## CLD1 Alpha/beta-Hydrolases superfamily protein, Arabidopsis thaliana

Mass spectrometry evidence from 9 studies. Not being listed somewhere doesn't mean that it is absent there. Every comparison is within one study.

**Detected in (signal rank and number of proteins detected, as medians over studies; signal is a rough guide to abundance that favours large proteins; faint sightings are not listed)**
  seedling [#3100 of 5800 (3 studies, 1200 to 3300)]
  seed [#4500 of 7800 (1 study)]

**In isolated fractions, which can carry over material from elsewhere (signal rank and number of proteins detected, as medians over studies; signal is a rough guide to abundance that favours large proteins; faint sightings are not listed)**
  leaf, thylakoid membranes [#280 of 1100 (2 studies, 260 to 290)]

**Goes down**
  lincomycin vs untreated, in Col-0 [6-day-old Arabidopsis thaliana Col-0 seedlings]: quantified only in Col-0 control (n=3)
  var1-1 mutant vs wild type, under cold stress at 12 °C [whole Arabidopsis thaliana plants]: 3× (n=3)
  proUBQ10::sfGFP-MfnG (OMY-producing) vs wild type [shoots of 14-day-old Arabidopsis thaliana seedlings grown on MS Gelzan plates]: 1.6× (n=3)

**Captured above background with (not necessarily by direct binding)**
  YFP-RH3 pull-down vs untransformed control, Pst DC3000 hrcC- inoculated [anti-GFP pull-downs from leaves of adult Arabidopsis thaliana plants inoculated with Pseudomonas syringae pv. tomato DC3000 hrcC-]: quantified only in RH3 hrcC- (n=3)
  YFP-RH3 pull-down vs untransformed control, Pst DC3000 (HopZ1a) inoculated [anti-GFP pull-downs from leaves of adult Arabidopsis thaliana plants inoculated with Pseudomonas syringae pv. tomato DC3000 (HopZ1a)]: quantified only in RH3 HopZ1a (n=3)